**Sp110 Sp110 nuclear body protein, Mus musculus**

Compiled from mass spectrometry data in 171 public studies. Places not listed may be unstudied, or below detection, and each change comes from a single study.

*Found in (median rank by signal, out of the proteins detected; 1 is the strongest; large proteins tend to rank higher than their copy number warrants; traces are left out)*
- naive CD8+ T cells: rank 310 of 4700 (2 studies, 270 to 350)
- B cells: rank 440 of 6000 (3 studies, 200 to 990)
- spleen B cells: rank 440 of 5900 (2 studies, 430 to 450)
- marginal zone B cells: rank 450 of 4900 (1 study)
- splenic marginal zone B cells: rank 460 of 4900 (1 study)
- thymus: rank 610 of 7900 (2 studies, 88 to 1100)
- activated B cells: rank 630 of 7800 (2 studies, 490 to 780)
- CD4+ T cells: rank 560 of 6100 (9 studies, middle half 410 to 1000)
- lymph node T cells: rank 620 of 7000 (1 study)
- naive CD4+ T cells: rank 520 of 3500 (4 studies, 270 to 710)
- induced regulatory T cells: rank 540 of 3800 (1 study)
- T cells: rank 700 of 5100 (4 studies, 550 to 1000)
- activated CD4+ T cells: rank 680 of 4600 (2 studies, 590 to 770)
- CD8+ T cells: rank 840 of 6500 (15 studies, middle half 640 to 1000)
- splenic CD4+ T cells: rank 440 of 1700 (1 study)
- spleen T cells: rank 640 of 3300 (1 study)
- peritoneal exudate cells: rank 780 of 4700 (1 study)
- activated splenocytes: rank 800 of 5000 (1 study)
- T-cell blasts: rank 820 of 4100 (1 study)
- cytotoxic T cells: rank 1100 of 6600 (5 studies, 590 to 1400)
- peritoneal mast cells: rank 930 of 4700 (1 study)
- blood basophils: rank 840 of 3700 (1 study)
- natural killer cells: rank 990 of 4600 (2 studies, 890 to 1100)
- MutuDC cells: rank 1200 of 6400 (1 study)
- AML cells: rank 1200 of 5600 (1 study)
- spleen: rank 1300 of 6600 (11 studies, middle half 960 to 3000)
- preMegE bone marrow progenitors: rank 1100 of 4200 (1 study)
- spinal cord macrophages: rank 1500 of 8400 (1 study)
- immortalized macrophages: rank 740 of 1900 (1 study)
- femur: rank 1400 of 6200 (1 study)
- lineage-negative bone marrow cells: rank 1100 of 4000 (1 study)
- pelvis: rank 1400 of 6100 (1 study)
- bone marrow neutrophils: rank 1100 of 4000 (3 studies, 1000 to 1400)
- bone marrow monocytes: rank 1200 of 4100 (1 study)
- Th17 cells: rank 1200 of 4600 (2 studies, 660 to 1800)
- blood myeloid cells: rank 1500 of 6000 (1 study)
- forearm bone: rank 1600 of 6400 (1 study)
- 8-cell embryo: rank 1200 of 3900 (2 studies, 970 to 1500)
- pre-B cells: rank 1100 of 3100 (1 study)
- splenic red pulp macrophages: rank 1600 of 6400 (1 study)
- preCFU-E bone marrow progenitors: rank 1400 of 4400 (1 study)
- hematopoietic progenitor cells: rank 1700 of 6600 (1 study)
- Th2 cells: rank 1800 of 7200 (2 studies, 790 to 2700)
- blood progenitor cells: rank 2000 of 8300 (1 study)
- leukemia stem cells: rank 1700 of 6100 (2 studies, 1300 to 2100)
- J774A.1 cells: rank 1700 of 5900 (1 study)
- bone marrow pro/pre-B cells: rank 1500 of 4200 (1 study)
- γδT17 cells: rank 1800 of 6100 (1 study)
- bone marrow-derived macrophages: rank 1900 of 6100 (9 studies, middle half 1500 to 2000)
- immortalized bone marrow-derived macrophages: rank 1600 of 3900 (4 studies, 360 to 1700)
- Hoxb8 progenitor cells: rank 1900 of 4800 (1 study)
- peritoneal macrophages: rank 2300 of 6800 (1 study)
- microglia: rank 2200 of 6300 (7 studies, 1200 to 4900)
- preosteoclasts: rank 2100 of 5600 (1 study)
- fetal liver HSPCs: rank 1800 of 3800 (1 study)
- calvaria: rank 2000 of 4600 (1 study)
- Hoxb8-FL cells: rank 1500 of 2600 (1 study)
- liver sinusoidal endothelial cells: rank 2400 of 6500 (1 study)
- Hoxb8-derived neutrophils: rank 1900 of 3900 (1 study)
- bone marrow: rank 2400 of 6200 (3 studies, 1600 to 3800)
- lung neutrophils: rank 2000 of 4000 (2 studies, 1700 to 2300)
- synovial fluid cells: rank 1700 of 3100 (1 study)
- Hoxb8-derived macrophages: rank 2300 of 5100 (2 studies, 1700 to 2800)
- cultured microglia: rank 2700 of 7000 (1 study)
- cortical thymic epithelial cells: rank 1700 of 2900 (1 study)
- RAW264.7 cells: rank 2300 of 5100 (4 studies, 1200 to 3500)
- late 2-cell embryo: rank 2500 of 5200 (2 studies, 2400 to 2500)
- BMA3.1A7 cells: rank 2900 of 5500 (1 study)
- brain endothelial cells: rank 3300 of 6400 (2 studies, 3100 to 3500)
- forebrain: rank 3800 of 7600 (1 study)
- lung: rank 3800 of 7000 (7 studies, 1800 to 5600)
- colon epithelium (Mus musculus with Citrobacter rodentium): rank 3600 of 6300 (1 study)
- liver: rank 3600 of 6200 (5 studies, 1500 to 5400)
- mast cells: rank 3700 of 6600 (1 study)
- glomeruli: rank 4600 of 9700 (1 study)
- lung tumor: rank 3500 of 5500 (1 study)
- ML-1 cells: rank 4000 of 7000 (1 study)
- pancreas: rank 4300 of 7900 (1 study)
- IMG microglial cells: rank 4300 of 7700 (2 studies, 3800 to 4700)
- glomerulus: rank 4200 of 7400 (2 studies, 3000 to 5500)
- mini-oocytes: rank 3800 of 6000 (1 study)
- kidney glomerulus: rank 4600 of 8800 (1 study)
- Ba/F3 cells: rank 3800 of 5700 (1 study)
- colon epithelial cells: rank 4500 of 7300 (2 studies, 4100 to 4900)
- colon: rank 5100 of 8800 (3 studies, 4800 to 5200)
- brown adipose tissue: rank 4900 of 7900 (1 study)
- gonadal white adipocytes: rank 4900 of 7600 (1 study)
- visceral adipose tissue: rank 5500 of 8700 (1 study)
- subcutaneous adipose tissue: rank 5600 of 8700 (1 study)
- BV-2 cells: rank 5600 of 8100 (1 study)

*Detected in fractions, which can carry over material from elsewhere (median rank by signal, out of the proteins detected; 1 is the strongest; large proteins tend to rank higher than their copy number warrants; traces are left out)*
- induced regulatory T cells, cell surface: rank 440 of 2400 (1 study)
- RAW264.7 cells, phagosomes: rank 570 of 2800 (1 study)
- bone marrow, membranes: rank 2200 of 8500 (1 study)

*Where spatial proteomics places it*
- nucleus: liver

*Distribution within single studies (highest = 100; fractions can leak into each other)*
- morula 100, 8-cell embryo 65, blastocyst 38, 4-cell embryo 24, down to late 1-cell embryo 2
- microglia 100, cultured microglia 21, BV-2 cells 3

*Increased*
- mouse oocytes and preimplantation embryos; 8-cell embryo vs 4-cell embryo: 2.7-fold (n=3)
- mouse Ba/F3 cells expressing FLT3-ITD with the insertion in the juxtamembrane domain; quizartinib (24 h) vs untreated: 1.9-fold (n=4)
- bone marrow-derived macrophages from mice; LPS (24 h) vs untreated, wild type: 1.8-fold (n=3)
- bone marrow-derived macrophages of C57BL/6 mice differentiated in culture with CSF1; LPS vs untreated: 2.3-fold (n=3)
- EpCAM+ colonic epithelial cells sorted from distal colon of C57BL/6 mice; wild-type C. rodentium-attached cells (6 dpi) vs uninfected: 2.3-fold (n=3)
- EpCAM+ colonic epithelial cells sorted from distal colon of C57BL/6 mice; CRM12 C. rodentium-attached cells (6 dpi) vs uninfected: 1.9-fold (n=3)
- distal colon of mice; treated vs untreated: 3-fold (n=8)
- immortalized adult-derived mouse microglial (IMG) cells; LPS (24 h) vs untreated, in wild type cells: 2.5-fold (n=3)
- immortalized adult-derived mouse microglial (IMG) cells; LPS (24 h) vs untreated, in Kdm5b knockout cells: 1.7-fold (n=3)
- immortalized bone-marrow-derived macrophages from mice; extracellular Kdo2-lipid A (1 ng/mL, 24 h) vs untreated: 1.7-fold (n=3)
- immortalized bone-marrow-derived macrophages from mice; Pam3CSK4 priming then transfected Kdo2-lipid A vs untreated: 2.3-fold (n=3)
- immortalized mouse macrophages with CRISPR MARCKS knockout; LPS (6 h) vs untreated, in MARCKS knockout cells: 2.9-fold (n=3)
- intestinal epithelial cells isolated from the colon of mice; wild-type Citrobacter rodentium infection vs uninfected: 2.1-fold (n=2)
- intestinal epithelial cells isolated from the colon of mice; infection with Citrobacter rodentium lacking Map and EspF vs uninfected: 1.9-fold (n=2)
- kidney of C57BL/6J mice; 4 weeks vs 1 week of age: 2-fold (n=10)
- mouse oocytes and preimplantation embryos; late 2-cell embryo vs late 1-cell embryo: 9.9-fold (n=3)
- liver of mice; CDAHFD vs regular chow: 2.8-fold (n=6)
- liver of male C57BL/6 mice; CCl4 vs olive oil control: 1.5-fold (n=3)
- livers of adult female mice after 24 h fasting; hepatocyte Tsc1 knockout with RagA GTP vs wild type: 1.4-fold (n=4)
- distant normal liver tissue of mice with hepatocellular carcinoma; HCC recurrence vs no recurrence: 2.1-fold (n=7)
- macrophages differentiated in culture from mouse Hoxb8 progenitors with M-CSF; LPS (100 ng/ml, 24 h) vs untrained: 6.2-fold (n=4)
- macrophages differentiated in culture from mouse Hoxb8 progenitors with M-CSF; poly(I:C) (10 µg/ml, 24 h) vs untrained: 8.4-fold (n=4)
- mouse oocytes and preimplantation embryos; morula vs 8-cell embryo: 1.5-fold (n=3)
- MutuDC dendritic cell line from mouse; CpG vs mock: 1.7-fold (n=3)
- pancreas of mice; cerulein-induced acute pancreatitis vs sham: 2.1-fold (n=6)
- proximal colon of mice; treated vs untreated: 2.7-fold (n=8)
- mouse RAW264.7 macrophage cell line; IFN-γ and LPS (24 h) vs untreated: 7-fold (n=3, technical repeats)
- RAW264.7-Dox-Cas9 mouse macrophage cells with Cas9 induced by doxycycline; LPS vs untreated, in ROSA control knockout cells: 4.3-fold (n=3)
- right atrium of male C57BL/6J mice; old (20 months) vs young (3 months): 1.7-fold (n=5)
- spleen of C57BL/6J mice; 4 weeks vs 1 week of age: 2.9-fold (n=10)

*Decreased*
- splenic CD23+ B cells from mice, purified and stimulated in vitro; TLR9 ligand added vs none, in wild-type B cells stimulated with anti-IgM and anti-CD40: 1.6-fold (n=4)
- splenic CD23+ B cells from mice, purified and stimulated in vitro; TLR9 ligand added vs none, in Rock1 knockout B cells stimulated with anti-IgM and anti-CD40: 1.5-fold (n=4)
- B cells purified from lymph nodes of adult C57BL/6 mice; anti-CD40 + IL-4 (40 h) vs naive: 1.6-fold (n=3)
- B cells purified from lymph nodes of adult C57BL/6 mice; anti-IgM (40 h) vs naive: 1.7-fold (n=3)
- B cells purified from lymph nodes of adult C57BL/6 mice; anti-IgM + anti-CD40 + IL-4 (40 h) vs naive: 1.8-fold (n=3)
- B cells purified from lymph nodes of adult C57BL/6 mice; anti-IgM + IL-4 (40 h) vs naive: 1.9-fold (n=3)
- membrane fraction of bone marrow cells from INR leukemic mice co-cultured with bone marrow endothelial cells; Compound 27 Elovl1 inhibitor (7 days) vs vehicle: 2.2-fold (n=3)
- CD8+ T cells from wild-type mice; CD3/CD28 stimulation for 48 h vs not stimulated, Foxk1 knockout: 2.4-fold (n=4)
- Hoxb8-immortalized myeloid progenitors from C57BL/6 mice differentiated into macrophages in culture; CCDC134 knockout vs control sgRen: 1.6-fold (n=4)
- immortalized bone-marrow-derived macrophages from mice; extracellular lipid IVa vs extracellular Kdo2-lipid A (1 ng/mL, 24 h): 1.9-fold (n=3)
- liver of C57BL/6J mice; 4 weeks vs 1 week of age: 1.9-fold (n=10)
- naive CD4+ T cells purified from spleens of mice; 24 h activation with anti-CD3/CD28 vs resting, young mice: 1.5-fold (n=3)
- oocytes isolated from mouse ovaries; postnatal day 15 vs day 10: quantified only in P10 (n=6)
- flow-sorted splenic CD4+ T cells from Plasmodium chabaudi-infected mice at day 6 of infection; activated (CD11a-positive) vs control (CD11a-negative) CD4+ T cells, in wild-type mice: 1.6-fold (n=3)
- subcutaneous white adipose tissue of male C57BL/6J mice; cold (5 °C) vs thermoneutral (30 °C), 3 weeks: 2-fold (n=5)

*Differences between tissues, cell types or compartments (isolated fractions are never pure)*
- Mus musculus nuclear extract; lung vs liver, ZT10: 4.5-fold higher (n=3)
- Mus musculus T-cell blasts; exosomes vs parental cell lysate: 12-fold lower (n=3)
- Mus musculus T-cell blasts; TIS vs parental cell lysate: 8.6-fold lower (n=3)
- Mus musculus T-cell blasts; exosomes vs parental cell lysate: 38-fold lower (n=3)

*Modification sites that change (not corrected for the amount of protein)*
- S175 phosphorylation (Q8BVK9): mouse Ba/F3 pro-B cells expressing JAK2; JAK2 V617F vs wild-type JAK2, both untreated: 3.1-fold higher (n=4)
- S177 phosphorylation (Q8BVK9): mouse Ba/F3 pro-B cells expressing JAK2; JAK2 V617F vs wild-type JAK2, both untreated: 3.5-fold higher (n=4)
- S214 phosphorylation (Q8BVK9): mouse Ba/F3 pro-B cells expressing JAK2; JAK2 V617F vs wild-type JAK2, both untreated: 2.1-fold higher (n=4)
- S214 phosphorylation (Q8BVK9): mouse Ba/F3 pro-B cells expressing JAK2 V617F; Ybx1 shRNA knockdown vs non-targeting shRNA: 2-fold lower (n=4)
- S322 phosphorylation (Q8BVK9): mouse Ba/F3 pro-B cells expressing JAK2; JAK2 V617F vs wild-type JAK2, both untreated: quantified only in V617F untreated (n=4)